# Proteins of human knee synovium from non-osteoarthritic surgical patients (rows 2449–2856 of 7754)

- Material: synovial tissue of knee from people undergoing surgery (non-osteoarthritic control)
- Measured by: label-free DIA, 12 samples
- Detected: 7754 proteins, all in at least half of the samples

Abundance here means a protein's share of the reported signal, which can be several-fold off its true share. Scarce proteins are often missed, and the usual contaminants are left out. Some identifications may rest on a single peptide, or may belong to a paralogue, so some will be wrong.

H1-3 (Histone H1.3): 45 ppm; EIF3D (Eukaryotic translation initiation factor 3 subunit D): 45 ppm; NUMB (Protein numb homolog): 45 ppm; NPLOC4 (Nuclear protein localization protein 4 homolog): 45 ppm; EPN1 (Epsin-1): 45 ppm; P2RX4 (P2X purinoceptor 4): 45 ppm; ABHD10 (Palmitoyl-protein thioesterase ABHD10, mitochondrial): 45 ppm; ASL (Argininosuccinate lyase): 45 ppm; ADA (Adenosine deaminase): 45 ppm; THEM4 (Acyl-coenzyme A thioesterase THEM4): 45 ppm, detected in 10 of 12; SPP2 (Secreted phosphoprotein 24): 45 ppm, detected in 8 of 12; GNPDA2 (Glucosamine-6-phosphate deaminase 2): 45 ppm; SNCA (Alpha-synuclein): 45 ppm; EXOC1 (Exocyst complex component 1): 45 ppm.
MRE11 (Double-strand break repair protein MRE11): 45 ppm; SEPHS1 (Selenide, water dikinase 1): 45 ppm; NT5C (5'(3')-deoxyribonucleotidase, cytosolic type): 45 ppm; DBI (Acyl-CoA-binding protein): 44 ppm; MELTF (Melanotransferrin): 44 ppm; COL5A2 (Collagen alpha-2(V) chain): 44 ppm; CD4 (T-cell surface glycoprotein CD4): 44 ppm; UBXN4 (UBX domain-containing protein 4): 44 ppm; SIGLEC1 (Sialoadhesin): 44 ppm; RAD50 (DNA repair protein RAD50): 44 ppm; RDH14 (Retinol dehydrogenase 14): 44 ppm; PTPN1 (Tyrosine-protein phosphatase non-receptor type 1): 44 ppm; S100A16 (Protein S100-A16): 44 ppm; BAG1 (BAG family molecular chaperone regulator 1): 44 ppm.
RAP2C (Ras-related protein Rap-2c): 44 ppm; LZIC (Protein LZIC): 44 ppm; SUGT1 (Protein SGT1 homolog): 44 ppm; FN3K (Fructosamine-3-kinase): 44 ppm; MOB3C (MOB kinase activator 3C): 44 ppm; GAR1 (H/ACA ribonucleoprotein complex subunit 1): 44 ppm; PBXIP1 (Pre-B-cell leukemia transcription factor-interacting protein 1): 44 ppm; CTPS2 (CTP synthase 2): 44 ppm; TMEM35B (Transmembrane protein 35B): 44 ppm, detected in 11 of 12; PLEK (Pleckstrin): 44 ppm; AIF1 (Allograft inflammatory factor 1): 44 ppm; DUSP23 (Dual specificity protein phosphatase 23): 44 ppm; SLC1A5 (Neutral amino acid transporter B(0)): 44 ppm; RANGAP1 (Ran GTPase-activating protein 1): 44 ppm.
BASP1 (Brain acid soluble protein 1): 44 ppm; ORMDL1 (ORM1-like protein 1): 44 ppm, detected in 9 of 12; ORMDL2 (ORM1-like protein 2): 44 ppm, detected in 7 of 12; HCK (Tyrosine-protein kinase HCK): 44 ppm; AASS (Alpha-aminoadipic semialdehyde synthase, mitochondrial): 44 ppm; CCDC47 (PAT complex subunit CCDC47): 44 ppm; ANGPTL7 (Angiopoietin-related protein 7): 44 ppm, detected in 10 of 12; TMEM192 (Transmembrane protein 192): 44 ppm; EEFSEC (Selenocysteine-specific elongation factor): 44 ppm; SCARA3 (Scavenger receptor class A member 3): 43 ppm; JUNB (Transcription factor JunB): 43 ppm, detected in 10 of 12; LIPA (Lysosomal acid lipase/cholesteryl ester hydrolase): 43 ppm; MAT2B (Methionine adenosyltransferase 2 subunit beta): 43 ppm; SGCB (Beta-sarcoglycan): 43 ppm.
CRKL (Crk-like protein): 43 ppm; DNAJC7 (DnaJ homolog subfamily C member 7): 43 ppm; AMPD2 (AMP deaminase 2): 43 ppm; DARS2 (Aspartate--tRNA ligase, mitochondrial): 43 ppm; PPIH (Peptidyl-prolyl cis-trans isomerase H): 43 ppm; PPP2R5C (Serine/threonine-protein phosphatase 2A 56 kDa regulatory subunit gamma isoform): 43 ppm; SMC1A (Structural maintenance of chromosomes protein 1A): 43 ppm; TNKS1BP1 (182 kDa tankyrase-1-binding protein): 43 ppm; HYAL2 (Hyaluronidase-2): 43 ppm, detected in 8 of 12; MAP2K4 (Dual specificity mitogen-activated protein kinase kinase 4): 43 ppm; HDHD2 (Haloacid dehalogenase-like hydrolase domain-containing protein 2): 43 ppm; MOB2 (MOB kinase activator 2): 43 ppm; TSEN15 (tRNA-splicing endonuclease subunit Sen15): 43 ppm, detected in 7 of 12; EMC1 (ER membrane protein complex subunit 1): 43 ppm.
DYNC1LI1 (Cytoplasmic dynein 1 light intermediate chain 1): 43 ppm; HLA-DPB1 (HLA class II histocompatibility antigen, DP beta 1 chain): 43 ppm; MBP (Myelin basic protein): 43 ppm, detected in 8 of 12; SHMT1 (Serine hydroxymethyltransferase, cytosolic): 43 ppm; GGH (Gamma-glutamyl hydrolase): 43 ppm; ACE (Angiotensin-converting enzyme): 43 ppm; TRIM22 (E3 ubiquitin-protein ligase TRIM22): 43 ppm; TBC1D24 (TBC1 domain family member 24): 43 ppm; SYNPO2 (Synaptopodin-2): 42 ppm, detected in 11 of 12; RAD23A (UV excision repair protein RAD23 homolog A): 42 ppm; SLC44A1 (Choline transporter-like protein 1): 42 ppm; TOLLIP (Toll-interacting protein): 42 ppm; WASHC5 (WASH complex subunit 5): 42 ppm; PLOD2 (Procollagen-lysine,2-oxoglutarate 5-dioxygenase 2): 42 ppm.
PSMF1 (Proteasome inhibitor PI31 subunit): 42 ppm; FMC1 (Protein FMC1 homolog): 42 ppm; ILVBL (2-hydroxyacyl-CoA lyase 2): 42 ppm; VAC14 (Protein VAC14 homolog): 42 ppm; QSOX1 (Sulfhydryl oxidase 1): 42 ppm; EPHX2 (Bifunctional epoxide hydrolase 2): 42 ppm; AK4 (Adenylate kinase 4, mitochondrial): 42 ppm; THEM6 (Protein THEM6): 42 ppm; ARRB1 (Beta-arrestin-1): 42 ppm; EPS15 (Epidermal growth factor receptor substrate 15): 42 ppm; CCDC127 (Coiled-coil domain-containing protein 127): 42 ppm; LMF2 (Lipase maturation factor 2): 42 ppm; RIC8A (Chaperone Ric-8A): 42 ppm; SAE1 (SUMO-activating enzyme subunit 1): 42 ppm.
EXOC2 (Exocyst complex component 2): 42 ppm; MGAT1 (Alpha-1,3-mannosyl-glycoprotein 2-beta-N-acetylglucosaminyltransferase): 42 ppm; ARHGAP17 (Rho GTPase-activating protein 17): 42 ppm; TIMM44 (Mitochondrial import inner membrane translocase subunit TIM44): 42 ppm; RSPRY1 (RING finger and SPRY domain-containing protein 1): 42 ppm, detected in 9 of 12; SNAP23 (Synaptosomal-associated protein 23): 42 ppm; NDUFA2 (NADH dehydrogenase [ubiquinone] 1 alpha subcomplex subunit 2): 42 ppm; PSAP (Prosaposin): 42 ppm; MRPS33 (Small ribosomal subunit protein mS33): 42 ppm; MRPS21 (Small ribosomal subunit protein bS21m): 42 ppm; CETN2 (Centrin-2): 42 ppm; ARHGAP18 (Rho GTPase-activating protein 18): 42 ppm; RAB12 (Ras-related protein Rab-12): 42 ppm; HIP1 (Huntingtin-interacting protein 1): 42 ppm.
AGPAT3 (1-acyl-sn-glycerol-3-phosphate acyltransferase gamma): 41 ppm; MAN1C1 (Mannosyl-oligosaccharide 1,2-alpha-mannosidase IC): 41 ppm; DPP3 (Dipeptidyl peptidase 3): 41 ppm; MYO1E (Unconventional myosin-Ie): 41 ppm; SYVN1 (E3 ubiquitin-protein ligase synoviolin): 41 ppm; CPSF4 (Cleavage and polyadenylation specificity factor subunit 4): 41 ppm, detected in 11 of 12; NAGA (Alpha-N-acetylgalactosaminidase): 41 ppm; PLAAT3 (Phospholipase A and acyltransferase 3): 41 ppm, detected in 9 of 12; SNX4 (Sorting nexin-4): 41 ppm; F11 (Coagulation factor XI): 41 ppm; TUBG1 (Tubulin gamma-1 chain): 41 ppm; SP100 (Nuclear autoantigen Sp-100): 41 ppm; KPNA4 (Importin subunit alpha-3): 41 ppm; SMAP1 (Stromal membrane-associated protein 1): 41 ppm.
LTC4S (Leukotriene C4 synthase): 41 ppm; SEC24C (Protein transport protein Sec24C): 41 ppm; CYGB (Cytoglobin): 41 ppm; HDDC3 (Guanosine-3',5'-bis(diphosphate) 3'-pyrophosphohydrolase MESH1): 41 ppm; SNRNP200 (U5 small nuclear ribonucleoprotein 200 kDa helicase): 41 ppm; QNG1 (Queuosine 5'-phosphate N-glycosylase/hydrolase): 41 ppm; CAMK2G (Calcium/calmodulin-dependent protein kinase type II subunit gamma): 41 ppm; RAB9A (Ras-related protein Rab-9A): 41 ppm; PON3 (Serum paraoxonase/lactonase 3): 41 ppm; POFUT1 (GDP-fucose protein O-fucosyltransferase 1): 41 ppm; DNAJA1 (DnaJ homolog subfamily A member 1): 41 ppm; HLA-DMB (HLA class II histocompatibility antigen, DM beta chain): 41 ppm; ABCE1 (ATP-binding cassette sub-family E member 1): 41 ppm; VPS18 (Vacuolar protein sorting-associated protein 18 homolog): 41 ppm.
COX5A (Cytochrome c oxidase subunit 5A, mitochondrial): 41 ppm; PPT1 (Palmitoyl-protein thioesterase 1): 41 ppm; ENO2 (Gamma-enolase): 41 ppm; GPR137B (Integral membrane protein GPR137B): 41 ppm, detected in 10 of 12; PMVK (Phosphomevalonate kinase): 41 ppm; NUBP2 (Cytosolic Fe-S cluster assembly factor NUBP2): 41 ppm; DBT (Lipoamide acyltransferase component of branched-chain alpha-keto acid dehydrogenase complex, mitochondrial): 41 ppm; PSIP1 (PC4 and SFRS1-interacting protein): 41 ppm; TM7SF2 (Delta(14)-sterol reductase TM7SF2): 41 ppm; UBLCP1 (Ubiquitin-like domain-containing CTD phosphatase 1): 41 ppm; PPIE (Peptidyl-prolyl cis-trans isomerase E): 41 ppm; LSM3 (U6 snRNA-associated Sm-like protein LSm3): 41 ppm; BID (BH3-interacting domain death agonist): 40 ppm; CNRIP1 (CB1 cannabinoid receptor-interacting protein 1): 40 ppm.
TSPAN7 (Tetraspanin-7): 40 ppm, detected in 11 of 12; CASP4 (Caspase-4): 40 ppm; SELENOT (Thioredoxin reductase-like selenoprotein T): 40 ppm; DGLUCY (D-glutamate cyclase, mitochondrial): 40 ppm; SMS (Spermine synthase): 40 ppm; CCDC12 (Coiled-coil domain-containing protein 12): 40 ppm, detected in 11 of 12; HS1BP3 (HCLS1-binding protein 3): 40 ppm; ABI3 (ABI gene family member 3): 40 ppm; PRKCH (Protein kinase C eta type): 40 ppm, detected in 11 of 12; CD2BP2 (CD2 antigen cytoplasmic tail-binding protein 2): 40 ppm; CDK5RAP3 (CDK5 regulatory subunit-associated protein 3): 40 ppm; NSMCE2 (E3 SUMO-protein ligase NSE2): 40 ppm, detected in 7 of 12; PDXDC1 (Pyridoxal-dependent decarboxylase domain-containing protein 1): 40 ppm; CCDC25 (Coiled-coil domain-containing protein 25): 40 ppm.
TRAPPC4 (Trafficking protein particle complex subunit 4): 40 ppm; NHLRC2 (NHL repeat-containing protein 2): 40 ppm; EIF4B (Eukaryotic translation initiation factor 4B): 40 ppm, detected in 11 of 12; MBNL1 (Muscleblind-like protein 1): 40 ppm; SIPA1L3 (Signal-induced proliferation-associated 1-like protein 3): 40 ppm, detected in 6 of 12; POFUT2 (GDP-fucose protein O-fucosyltransferase 2): 40 ppm; TBL2 (Transducin beta-like protein 2): 40 ppm; CSDE1 (Cold shock domain-containing protein E1): 40 ppm; SRC (Proto-oncogene tyrosine-protein kinase Src): 40 ppm; PTX3 (Pentraxin-related protein PTX3): 40 ppm, detected in 10 of 12; CEPT1 (Choline/ethanolaminephosphotransferase 1): 40 ppm; MRPL43 (Large ribosomal subunit protein mL43): 40 ppm; IAH1 (Isoamyl acetate-hydrolyzing esterase 1 homolog): 40 ppm; FECH (Ferrochelatase, mitochondrial): 40 ppm.
SNRPB2 (U2 small nuclear ribonucleoprotein B''): 40 ppm; AKT2 (RAC-beta serine/threonine-protein kinase): 40 ppm; ADSS2 (Adenylosuccinate synthetase isozyme 2): 40 ppm; TJP1 (Tight junction protein 1): 40 ppm; MYOM1 (Myomesin-1): 40 ppm, detected in 7 of 12; NECTIN2 (Nectin-2): 40 ppm; CRAT (Carnitine O-acetyltransferase): 40 ppm; EIF2B1 (Translation initiation factor eIF2B subunit alpha): 40 ppm; ALPL (Alkaline phosphatase, tissue-nonspecific isozyme): 40 ppm, detected in 10 of 12; GFUS (GDP-L-fucose synthase): 40 ppm; TSG101 (Tumor susceptibility gene 101 protein): 40 ppm; PPP1R3D (Protein phosphatase 1 regulatory subunit 3D): 40 ppm, detected in 9 of 12; SH3PXD2B (SH3 and PX domain-containing protein 2B): 40 ppm; GNL1 (Guanine nucleotide-binding protein-like 1): 40 ppm.
IGLV3-19 (Immunoglobulin lambda variable 3-19): 40 ppm; LGALS8 (Galectin-8): 40 ppm; ERI3 (ERI1 exoribonuclease 3): 40 ppm; NEGR1 (Neuronal growth regulator 1): 39 ppm, detected in 11 of 12; RPS6KA3 (Ribosomal protein S6 kinase alpha-3): 39 ppm; LETM1 (Mitochondrial proton/calcium exchanger protein): 39 ppm; LPAR1 (Lysophosphatidic acid receptor 1): 39 ppm; CAV2 (Caveolin-2): 39 ppm; RFX1 (MHC class II regulatory factor RFX1): 39 ppm, detected in 11 of 12; SCPEP1 (Retinoid-inducible serine carboxypeptidase): 39 ppm; EXOC5 (Exocyst complex component 5): 39 ppm; HAAO (3-hydroxyanthranilate 3,4-dioxygenase): 39 ppm; IGFBP5 (Insulin-like growth factor-binding protein 5): 39 ppm; ASMTL (Probable bifunctional dTTP/UTP pyrophosphatase/methyltransferase protein): 39 ppm.
SMYD5 (Protein-lysine N-trimethyltransferase SMYD5): 39 ppm; DHCR7 (7-dehydrocholesterol reductase): 39 ppm, detected in 11 of 12; S100A1 (Protein S100-A1): 39 ppm, detected in 8 of 12; NMNAT1 (Nicotinamide/nicotinic acid mononucleotide adenylyltransferase 1): 39 ppm; SSPN (Sarcospan): 39 ppm; DENND2D (DENN domain-containing protein 2D): 39 ppm, detected in 9 of 12; ACSF2 (Medium-chain acyl-CoA ligase ACSF2, mitochondrial): 39 ppm; LRRC57 (Leucine-rich repeat-containing protein 57): 39 ppm; EXOC7 (Exocyst complex component 7): 39 ppm; GHDC (GH3 domain-containing protein): 39 ppm; CDH5 (Cadherin-5): 39 ppm; GART (Trifunctional purine biosynthetic protein adenosine-3): 39 ppm; TBC1D15 (TBC1 domain family member 15): 39 ppm; HMGN2 (Non-histone chromosomal protein HMG-17): 39 ppm, detected in 11 of 12.
COLEC11 (Collectin-11): 39 ppm, detected in 11 of 12; ADAR (Double-stranded RNA-specific adenosine deaminase): 39 ppm; MAP3K20 (Mitogen-activated protein kinase kinase kinase 20): 39 ppm; ABHD16A (Phosphatidylserine lipase ABHD16A): 39 ppm; SH3GLB2 (Endophilin-B2): 39 ppm; TMPO (Lamina-associated polypeptide 2, isoform alpha): 39 ppm; MAP1B (Microtubule-associated protein 1B): 39 ppm; PLBD2 (Putative phospholipase B-like 2): 39 ppm; NSUN4 (5-cytosine rRNA methyltransferase NSUN4): 39 ppm, detected in 9 of 12; SPON2 (Spondin-2): 39 ppm, detected in 10 of 12; ICAM1 (Intercellular adhesion molecule 1): 39 ppm; COMMD9 (COMM domain-containing protein 9): 38 ppm; BCL2L1 (Bcl-2-like protein 1): 38 ppm, detected in 11 of 12; INF2 (Inverted formin-2): 38 ppm.
CBX5 (Chromobox protein homolog 5): 38 ppm; TRIP10 (Cdc42-interacting protein 4): 38 ppm; ATRAID (All-trans retinoic acid-induced differentiation factor): 38 ppm, detected in 8 of 12; ABLIM1 (Actin-binding LIM protein 1): 38 ppm; PADI2 (Protein-arginine deiminase type-2): 38 ppm, detected in 11 of 12; AP3M2 (AP-3 complex subunit mu-2): 38 ppm; TMA7B/TMA7 (Translation machinery-associated protein 7B): 38 ppm, detected in 9 of 12; LAMTOR3 (Ragulator complex protein LAMTOR3): 38 ppm; WDR82 (WD repeat-containing protein 82): 38 ppm; CMTM3 (CKLF-like MARVEL transmembrane domain-containing protein 3): 38 ppm; IFT81 (Intraflagellar transport protein 81 homolog): 38 ppm; STX5 (Syntaxin-5): 38 ppm; GMPR2 (GMP reductase 2): 38 ppm; RCC2 (Protein RCC2): 38 ppm.
EMILIN2 (EMILIN-2): 38 ppm; SLC9A9 (Sodium/hydrogen exchanger 9): 38 ppm; TSPAN9 (Tetraspanin-9): 38 ppm; YIF1B (Protein YIF1B): 38 ppm; EEF1E1 (Eukaryotic translation elongation factor 1 epsilon-1): 38 ppm; OTULINL (Inactive ubiquitin thioesterase OTULINL): 38 ppm; ENG (Endoglin): 38 ppm; BZW2 (eIF5-mimic protein 1): 38 ppm; MFSD10 (Major facilitator superfamily domain-containing protein 10): 38 ppm; SYNPO (Synaptopodin): 38 ppm; COX17 (Cytochrome c oxidase copper chaperone): 38 ppm; MCCC2 (Methylcrotonoyl-CoA carboxylase beta chain, mitochondrial): 38 ppm; ERAP2 (Endoplasmic reticulum aminopeptidase 2): 38 ppm, detected in 10 of 12; MICALL1 (MICAL-like protein 1): 38 ppm, detected in 11 of 12.
GLS (Glutaminase kidney isoform, mitochondrial): 38 ppm; H3C15 (Histone H3.2): 38 ppm, detected in 7 of 12; SF3B2 (Splicing factor 3B subunit 2): 38 ppm; THBS2 (Thrombospondin-2): 38 ppm; NOLC1 (Nucleolar and coiled-body phosphoprotein 1): 37 ppm; RABL2B/RABL2A (Rab-like protein 2B): 37 ppm, detected in 11 of 12; MAPK9 (Mitogen-activated protein kinase 9): 37 ppm; ZFYVE21 (Zinc finger FYVE domain-containing protein 21): 37 ppm; EIF3I (Eukaryotic translation initiation factor 3 subunit I): 37 ppm; EIF1 (Eukaryotic translation initiation factor 1): 37 ppm; SERPINB8 (Serpin B8): 37 ppm; FYN (Tyrosine-protein kinase Fyn): 37 ppm; DCPS (m7GpppX diphosphatase): 37 ppm; SIDT2 (SID1 transmembrane family member 2): 37 ppm.
FKBP4 (Peptidyl-prolyl cis-trans isomerase FKBP4): 37 ppm; NOP10 (H/ACA ribonucleoprotein complex subunit 3): 37 ppm; TGFBR1 (TGF-beta receptor type-1): 37 ppm; RCN3 (Reticulocalbin-3): 37 ppm; GALE (UDP-glucose 4-epimerase): 37 ppm; AIP (AH receptor-interacting protein): 37 ppm; SDF4 (45 kDa calcium-binding protein): 37 ppm; GOPC (Golgi-associated PDZ and coiled-coil motif-containing protein): 37 ppm; NT5DC1 (5'-nucleotidase domain-containing protein 1): 37 ppm; CDH1 (Cadherin-1): 37 ppm, detected in 11 of 12; HDGFL2 (Hepatoma-derived growth factor-related protein 2): 37 ppm; PBDC1 (Protein PBDC1): 37 ppm; PDLIM4 (PDZ and LIM domain protein 4): 37 ppm; NUDC (Nuclear migration protein nudC): 37 ppm.
RRM2B (Ribonucleoside-diphosphate reductase subunit M2 B): 37 ppm; PSME3 (Proteasome activator complex subunit 3): 37 ppm; MME (Neprilysin): 37 ppm; PRPSAP2 (Phosphoribosyl pyrophosphate synthase-associated protein 2): 37 ppm; SPNS1 (Protein spinster homolog 1): 37 ppm; VPS11 (Vacuolar protein sorting-associated protein 11 homolog): 37 ppm; ADO (2-aminoethanethiol dioxygenase): 37 ppm; PTGS1 (Prostaglandin G/H synthase 1): 37 ppm; SAP18 (Histone deacetylase complex subunit SAP18): 37 ppm; VMA12 (Vacuolar ATPase assembly protein VMA12): 37 ppm; MTX2 (Metaxin-2): 36 ppm; XPO7 (Exportin-7): 36 ppm; TAP2 (Antigen peptide transporter 2): 36 ppm; LDB3 (LIM domain-binding protein 3): 36 ppm, detected in 11 of 12.
FAM50A (Protein FAM50A): 36 ppm; GALNT2 (Polypeptide N-acetylgalactosaminyltransferase 2): 36 ppm; ISOC1 (Isochorismatase domain-containing protein 1): 36 ppm; CREG1 (Protein CREG1): 36 ppm; STK26 (Serine/threonine-protein kinase 26): 36 ppm; DCAF7 (DDB1- and CUL4-associated factor 7): 36 ppm; QPRT (Nicotinate-nucleotide pyrophosphorylase [carboxylating]): 36 ppm, detected in 11 of 12; PPP1R12A (Protein phosphatase 1 regulatory subunit 12A): 36 ppm; HLA-DQA1 (HLA class II histocompatibility antigen, DQ alpha 1 chain): 36 ppm, detected in 6 of 12; PLOD3 (Multifunctional procollagen lysine hydroxylase and glycosyltransferase LH3): 36 ppm; CDH11 (Cadherin-11): 36 ppm; HCLS1 (Hematopoietic lineage cell-specific protein): 36 ppm; DERL2 (Derlin-2): 36 ppm; MRPS24 (Small ribosomal subunit protein uS3m): 36 ppm, detected in 11 of 12.
SART3 (Spliceosome associated factor 3, U4/U6 recycling protein): 36 ppm; WIPI2 (WD repeat domain phosphoinositide-interacting protein 2): 36 ppm; TOP2B (DNA topoisomerase 2-beta): 36 ppm; PIR (Pirin): 36 ppm; TM9SF2 (Transmembrane 9 superfamily member 2): 36 ppm; IGLV3-9 (Immunoglobulin lambda variable 3-9): 36 ppm; PPP6R1 (Serine/threonine-protein phosphatase 6 regulatory subunit 1): 36 ppm; SYNM (Synemin): 36 ppm; POLR2E (DNA-directed RNA polymerases I, II, and III subunit RPABC1): 36 ppm; IGFBP7 (Insulin-like growth factor-binding protein 7): 36 ppm; NSFL1C (NSFL1 cofactor p47): 36 ppm; DNAJC13 (DnaJ homolog subfamily C member 13): 36 ppm; NUDT21 (Cleavage and polyadenylation specificity factor subunit 5): 36 ppm; PNPLA8 (Calcium-independent phospholipase A2-gamma): 36 ppm.
DNM1L (Dynamin-1-like protein): 36 ppm; TAF6L (TAF6-like RNA polymerase II p300/CBP-associated factor-associated factor 65 kDa subunit 6L): 36 ppm, detected in 6 of 12; SLC25A13 (Electrogenic aspartate/glutamate antiporter SLC25A13, mitochondrial): 36 ppm; ATP6V1D (V-type proton ATPase subunit D): 36 ppm; CTDSPL2 (CTD small phosphatase-like protein 2): 36 ppm; HABP2 (Factor VII-activating protease): 36 ppm; IGKV1-8 (Immunoglobulin kappa variable 1-8): 35 ppm; NHERF2 (Na(+)/H(+) exchange regulatory cofactor NHE-RF2): 35 ppm; MAPK14 (Mitogen-activated protein kinase 14): 35 ppm; PDCD5 (Programmed cell death protein 5): 35 ppm; PARVG (Gamma-parvin): 35 ppm; THTPA (Thiamine-triphosphatase): 35 ppm; UBA3 (NEDD8-activating enzyme E1 catalytic subunit): 35 ppm; UQCR11 (Cytochrome b-c1 complex subunit 10): 35 ppm, detected in 11 of 12.
STXBP1 (Syntaxin-binding protein 1): 35 ppm; LNPEP (Leucyl-cystinyl aminopeptidase): 35 ppm; MRPL17 (Large ribosomal subunit protein bL17m): 35 ppm; ACSL4 (Long-chain-fatty-acid--CoA ligase 4): 35 ppm; CACYBP (Calcyclin-binding protein): 35 ppm; MAN1A1 (Mannosyl-oligosaccharide 1,2-alpha-mannosidase IA): 35 ppm; COPS7A (COP9 signalosome complex subunit 7a): 35 ppm; SEPTIN6 (Septin-6): 35 ppm; DNAJC11 (DnaJ homolog subfamily C member 11): 35 ppm; TMEM231 (Transmembrane protein 231): 35 ppm; GSPT2 (Eukaryotic peptide chain release factor GTP-binding subunit ERF3B): 35 ppm; EPB41 (Protein 4.1): 35 ppm; IFIT1 (Antiviral innate immune response effector IFIT1): 35 ppm; NDUFAF4 (NADH dehydrogenase [ubiquinone] 1 alpha subcomplex assembly factor 4): 35 ppm.
AIF1L (Allograft inflammatory factor 1-like): 35 ppm, detected in 11 of 12; SYNJ2 (Synaptojanin-2): 35 ppm, detected in 10 of 12; WASL (Actin nucleation-promoting factor WASL): 35 ppm; PPP2R5A (Serine/threonine-protein phosphatase 2A 56 kDa regulatory subunit alpha isoform): 35 ppm; PAK2 (Serine/threonine-protein kinase PAK 2): 35 ppm; MYO1F (Unconventional myosin-If): 35 ppm; CREB1 (Cyclic AMP-responsive element-binding protein 1): 35 ppm; NFKB1 (Nuclear factor NF-kappa-B p105 subunit): 35 ppm; DENND10 (DENN domain-containing protein 10): 35 ppm; ZNF598 (E3 ubiquitin-protein ligase ZNF598): 35 ppm, detected in 11 of 12; FMO3 (Flavin-containing monooxygenase 3): 35 ppm, detected in 11 of 12; COMMD10 (COMM domain-containing protein 10): 35 ppm; EPB42 (Protein 4.2): 35 ppm; FYTTD1 (UAP56-interacting factor): 35 ppm.
NEK9 (Serine/threonine-protein kinase Nek9): 35 ppm; GCN1 (Stalled ribosome sensor GCN1): 35 ppm; TIGAR (Fructose-2,6-bisphosphatase TIGAR): 35 ppm; MSRA (Mitochondrial peptide methionine sulfoxide reductase): 35 ppm; ATRN (Attractin): 35 ppm; MPP1 (55 kDa erythrocyte membrane protein): 35 ppm; HVCN1 (Voltage-gated hydrogen channel 1): 35 ppm; ADPRS (ADP-ribosylhydrolase ARH3): 35 ppm; HLA-E (HLA class I histocompatibility antigen, alpha chain E): 35 ppm; PHYKPL (5-phosphohydroxy-L-lysine phospho-lyase): 35 ppm; GPC1 (Glypican-1): 34 ppm; THOC3 (THO complex subunit 3): 34 ppm; MSI2 (RNA-binding protein Musashi homolog 2): 34 ppm; USF2 (Upstream stimulatory factor 2): 34 ppm.
CCN2 (CCN family member 2): 34 ppm, detected in 11 of 12; OSBP (Oxysterol-binding protein 1): 34 ppm; ARRB2 (Beta-arrestin-2): 34 ppm; HSPH1 (Heat shock protein 105 kDa): 34 ppm; RMDN3 (Regulator of microtubule dynamics protein 3): 34 ppm; TPBG (Trophoblast glycoprotein): 34 ppm; EPM2AIP1 (EPM2A-interacting protein 1): 34 ppm; NDUFAF3 (NADH dehydrogenase [ubiquinone] 1 alpha subcomplex assembly factor 3): 34 ppm; APOC4 (Apolipoprotein C-IV): 34 ppm; VAT1L (Synaptic vesicle membrane protein VAT-1 homolog-like): 34 ppm; FUBP3 (Far upstream element-binding protein 3): 34 ppm; TRIOBP (TRIO and F-actin-binding protein): 34 ppm; YES1 (Tyrosine-protein kinase Yes): 34 ppm; NSMCE1 (Non-structural maintenance of chromosomes element 1 homolog): 34 ppm, detected in 10 of 12.
TNFAIP8 (Tumor necrosis factor alpha-induced protein 8): 34 ppm; RBMXL1 (RNA binding motif protein, X-linked-like-1): 34 ppm.